== Kit Mast/stem cell growth factor receptor Kit, Mus musculus [P05532] ==

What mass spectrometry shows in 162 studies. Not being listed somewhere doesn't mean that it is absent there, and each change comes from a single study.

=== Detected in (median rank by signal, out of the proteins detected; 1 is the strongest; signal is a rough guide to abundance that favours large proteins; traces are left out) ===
- mini-oocytes [rank 300 of 6000 (1 study)]
- mast cells [rank 360 of 6600 (1 study)]
- peritoneal mast cells [rank 330 of 4700 (1 study)]
- dentate gyrus [rank 700 of 4700 (1 study)]
- oocytes [rank 630 of 2800 (6 studies, 360 to 1100)]
- full-grown oocytes [rank 690 of 3200 (2 studies, 430 to 950)]
- preMegE bone marrow progenitors [rank 880 of 4200 (1 study)]
- preCFU-E bone marrow progenitors [rank 920 of 4400 (1 study)]
- Paneth cells [rank 950 of 4600 (1 study)]
- Paneth cells (Mus musculus with Salmonella enterica) [rank 970 of 4600 (1 study)]
- blood progenitor cells [rank 1400 of 8300 (1 study)]
- MII oocytes [rank 1400 of 5200 (3 studies, 1300 to 1400)]
- late 1-cell embryo [rank 1500 of 5200 (2 studies, 1400 to 1500)]
- liver endothelial cells [rank 1400 of 4100 (1 study)]
- frontal cortex [rank 1400 of 4200 (1 study)]
- liver sinusoidal endothelial cells [rank 1700 of 6500 (1 study)]
- 1-cell embryo [rank 1100 of 2500 (1 study)]
- T-cell blasts [rank 1400 of 4100 (1 study)]
- cerebrospinal fluid [rank 1000 of 2200 (3 studies, 710 to 1900)]
- cultured hippocampal neurons [rank 1500 of 4400 (1 study)]
- late 2-cell embryo [rank 1700 of 5200 (2 studies, 1700 to 1800)]
- cortical neurons [rank 1800 of 5400 (4 studies, 940 to 3800)]
- nucleus accumbens [rank 1900 of 5400 (1 study)]
- peritoneal exudate cells [rank 1800 of 4700 (1 study)]
- Hoxb8 progenitor cells [rank 1800 of 4800 (1 study)]
- lung [rank 2100 of 6300 (13 studies, middle half 1900 to 2500)]
- blood plasma [rank 1300 of 2400 (1 study)]
- spermatogonia [rank 1900 of 4600 (1 study)]
- gastruloids [rank 2000 of 5000 (1 study)]
- 2-cell embryo [rank 1400 of 2200 (1 study)]
- hippocampus [rank 2100 of 4800 (30 studies, middle half 1700 to 2400)]
- cortex [rank 2500 of 6700 (1 study)]
- pluripotent stem cells [rank 2800 of 7000 (1 study)]
- embryonic stem cells [rank 2500 of 5500 (16 studies, middle half 1900 to 3700)]
- striatum [rank 3100 of 8300 (2 studies, 1800 to 4400)]
- primary neurons [rank 3300 of 9200 (1 study)]
- Hoxb8-FL cells [rank 1800 of 2600 (1 study)]
- brain [rank 2900 of 6700 (19 studies, middle half 2000 to 4200)]
- cortico-hippocampal neurons [rank 2200 of 3800 (1 study)]
- hematopoietic progenitor cells [rank 3000 of 6600 (1 study)]
- cerebral cortex [rank 3300 of 7100 (4 studies, 2200 to 4600)]
- hippocampal neurons [rank 3300 of 7300 (2 studies, 2300 to 4300)]
- lung neutrophils [rank 2400 of 3800 (1 study)]
- cerebellum [rank 3200 of 6300 (6 studies, 1000 to 4200)]
- testis [rank 4100 of 9600 (2 studies, 3400 to 4800)]
- colon epithelial cells [rank 2900 of 4700 (1 study)]
- spermatocytes [rank 3600 of 7000 (1 study)]
- proximal colon [rank 3500 of 5900 (1 study)]
- neocortex [rank 3300 of 5100 (1 study)]
- prefrontal cortex [rank 3800 of 6300 (2 studies, 3700 to 3900)]
- large intestine [rank 4100 of 7300 (1 study)]
- CGR8 cells [rank 3900 of 6000 (1 study)]
- colon epithelium (Mus musculus with Citrobacter rodentium) [rank 4100 of 6300 (1 study)]
- embryo head [rank 4500 of 7400 (1 study)]
- hypothalamus [rank 4500 of 6700 (2 studies, 4100 to 4800)]
- liver [rank 5800 of 11000 (1 study)]
- ovary [rank 5100 of 7900 (1 study)]
- stomach [rank 4900 of 7100 (1 study)]
- colon [rank 5500 of 8800 (3 studies, 3400 to 6200)]
- T cells [rank 5100 of 7400 (1 study)]
- spinal cord macrophages [rank 5400 of 8400 (1 study)]
- thalamus [rank 5700 of 8800 (1 study)]
- kidney [rank 6300 of 11000 (1 study)]

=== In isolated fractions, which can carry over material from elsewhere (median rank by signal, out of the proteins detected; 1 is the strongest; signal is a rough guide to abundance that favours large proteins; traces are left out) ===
- embryonic stem cells, cell surface [rank 16 of 1000 (1 study)]
- Melan-A cells, extracellular vesicles [rank 140 of 830 (1 study)]
- T-cell blasts, T-cell immunological synaptosomes [rank 350 of 3300 (1 study)]
- T-cell blasts, exosomes [rank 530 of 3100 (1 study)]
- lung, integral membranes [rank 510 of 2200 (1 study)]
- hippocampus, synaptosomes [rank 910 of 6400 (2 studies, 590 to 1200)]
- cerebral cortex, synaptosomes [rank 1400 of 8100 (1 study)]
- cerebral cortex, cytosol [rank 1400 of 8200 (1 study)]
- hippocampus, cytosol [rank 1400 of 7800 (1 study)]
- lung, extracellular vesicles [rank 990 of 3600 (1 study)]
- brain, membranes [rank 1100 of 4300 (2 studies, 1000 to 1100)]
- cerebral cortex, synaptoneurosomes [rank 1900 of 8600 (1 study)]

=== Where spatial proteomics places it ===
- plasma membrane [cortical neurons, E14TG2a cells]

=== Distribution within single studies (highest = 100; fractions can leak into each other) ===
- MII oocytes 100, late 1-cell embryo 90, late 2-cell embryo 71, 4-cell embryo 62, down to blastocyst 20
- brain 100, liver 38, kidney 30
- lung 100, brain 41, large intestine 33, stomach 24, down to bone marrow 23

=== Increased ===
- Compound 27 Elovl1 inhibitor (7 days) vs vehicle [membrane fraction of bone marrow cells from INR leukemic mice co-cultured with bone marrow endothelial cells]: 1.7x (n=3)
- 2i + LIF medium vs serum + LIF medium [46C mouse embryonic stem cells]: 3.2x (n=2)
- Slc6a6 (TauT) knockout vs wild type [Lin-negative leukemia stem cells sorted from spleens of leukemic mice]: 1.5x (n=5)
- IL-4 vs untreated [cultured primary mouse mast cells]: 2.5x (n=4)
- IgE and IL-4 vs untreated [cultured primary mouse mast cells]: 2.9x (n=4)
- IL-4 and IL-33 vs untreated [cultured primary mouse mast cells]: 2.4x (n=4)
- IgE, IL-4 and IL-33 vs untreated [cultured primary mouse mast cells]: 2.5x (n=4)
- hypoxia vs normoxia, wild type [murine T cells]: 3.7x (n=4)

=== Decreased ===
- 8-cell embryo vs 4-cell embryo [mouse oocytes and preimplantation embryos]: 1.5x (n=3)
- blastocyst vs full-grown oocyte [blastocysts from C57BL/6J female x PWK/PhJ male mice, cultured in vitro from 8-cell embryos vs full-grown oocytes of C57BL/6J female mice]: quantified only in Full-grown oocyte (n=2)
- 4 weeks vs 1 week of age [brain of C57BL/6J mice]: 1.5x (n=9)
- high-fat diet vs normal chow diet [interscapular brown adipose tissue of mice]: 1.7x (n=4)
- wild-type C. rodentium-attached cells (6 dpi) vs uninfected [EpCAM+ colonic epithelial cells sorted from distal colon of C57BL/6 mice]: 2.2x (n=3)
- CRM12 C. rodentium-attached cells (6 dpi) vs uninfected [EpCAM+ colonic epithelial cells sorted from distal colon of C57BL/6 mice]: 1.9x (n=3)
- cycloheximide vs none, during 4.5 h anti-CD3 restimulation, wild type [in vitro activated cytotoxic T lymphocytes from mouse, maintained in IL-2]: quantified only in WT TCR 4.5 h (n=4)
- 6 h of epiblast-like cell induction vs untreated [mouse embryonic stem cells (E14TG2a) differentiated towards epiblast-like cells]: 3.1x (n=4)
- 24 h of epiblast-like cell induction vs untreated [mouse embryonic stem cells (E14TG2a) differentiated towards epiblast-like cells]: 29x (n=4)
- 48 h of epiblast-like cell induction vs untreated [mouse embryonic stem cells (E14TG2a) differentiated towards epiblast-like cells]: 180x (n=4)
- 72 h of epiblast-like cell induction vs untreated [mouse embryonic stem cells (E14TG2a) differentiated towards epiblast-like cells]: 44x (n=4)
- serum/LIF steady state vs 2iL ground state [mouse E14Tg2a embryonic stem cells]: 3.5x (n=3)
- epiblast-like stem cells (72 h) vs 2iL ground state [mouse E14Tg2a embryonic stem cells]: quantified only in 2iL ground state (n=3)
- 2iL to serum/LIF for 1 day vs 2iL [mouse E14Tg2a embryonic stem cells]: quantified only in 2iL ground state (n=3)
- 2iL to serum/LIF for 7 days vs 2iL [mouse E14Tg2a embryonic stem cells]: 6.3x (n=3); this study has 4 more such comparisons
- 48 h vs 0 h [mouse embryonic stem cell-derived gastruloids]: quantified only in 0 h (n=3)
- 72 h vs 0 h [mouse embryonic stem cell-derived gastruloids]: 9.3x (n=3)
- 96 h vs 0 h [mouse embryonic stem cell-derived gastruloids]: 6.3x (n=3)
- 120 h vs 0 h [mouse embryonic stem cell-derived gastruloids]: 3.6x (n=3)
- day 4 neutrophils vs day 0 progenitors, control cells [neutrophils differentiated from mouse Hoxb8 cells for 4 days vs mouse Hoxb8 cell-derived progenitors, before differentiation]: 14x (n=3)
- wild-type Citrobacter rodentium infection vs uninfected [intestinal epithelial cells isolated from the colon of mice]: 1.6x (n=2)
- hepatocyte Tsc1 knockout with RagA GTP vs wild type [livers of adult female mice after 24 h fasting]: 1.5x (n=4)
- Ndufs4 knockout vs non-targeting control [allograft tumors of mouse melanoma cells grown in C57BL/6 mice]: 2.5x (n=4)
- E17 vs E15.5 [polysome fraction from neocortex of CD-1 mice]: 1.8x (n=3)
- cerulein-induced acute pancreatitis vs sham [pancreas of mice]: 3.6x (n=6)
- treated vs untreated [proximal colon of mice]: 2.1x (n=8)
- zygotene vs leptotene spermatocytes [sorted male germ cells from mouse testis]: 21x (n=3)
- 4 weeks vs 1 week of age [spleen of C57BL/6J mice]: 3.1x (n=10)

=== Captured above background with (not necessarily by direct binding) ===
- light irradiation (100 mA) vs no light [biotin-labeled proteins enriched from mouse cerebellum after in vivo photo-proximity labeling with GRID2 nanobody Nb381-DBF and labeling reagent 1]: 2.3x (n=2)
- anti-IgLON5 antibody-induced IgLON5 cluster proximity labeling vs control IgG labeling [primary hippocampal neurons from wild-type neonatal mice cultured to DIV12, biotinylated by antibody-guided proximity labeling]: 5x (n=4)

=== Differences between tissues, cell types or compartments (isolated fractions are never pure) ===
- hippocampus vs cerebral cortex [Mus musculus]: 2.5x higher (n=16)
- kidney vs brain [Mus musculus]: 3.4x lower (n=2)
- liver vs brain [Mus musculus]: 2.7x lower (n=2)
- lung vs liver, ZT10 [Mus musculus nuclear extract]: quantified only in Lung ZT10 (n=3)
- sorted mast cells vs total peritoneal exudate cells [Mus musculus]: 14x higher (n=6)
- TIS vs parental cell lysate [Mus musculus T-cell blasts]: 11x higher (n=3)
- exosomes vs parental cell lysate [Mus musculus T-cell blasts]: 9.8x higher (n=3)
- TIS vs parental cell lysate [Mus musculus T-cell blasts]: 16x higher (n=3)
- exosomes vs parental cell lysate [Mus musculus T-cell blasts]: 3x higher (n=3)

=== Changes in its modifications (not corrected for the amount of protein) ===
- S748 phosphorylation (P05532): 5 min of epiblast-like cell induction vs untreated [mouse embryonic stem cells (E14TG2a) differentiated towards epiblast-like cells]: 5.8x higher (n=4)
- S748 phosphorylation (P05532): 30 min of epiblast-like cell induction vs untreated [mouse embryonic stem cells (E14TG2a) differentiated towards epiblast-like cells]: 4.7x higher (n=4)
- S748 phosphorylation (P05532): 72 h of epiblast-like cell induction vs untreated [mouse embryonic stem cells (E14TG2a) differentiated towards epiblast-like cells]: quantified only in 0 min (n=4)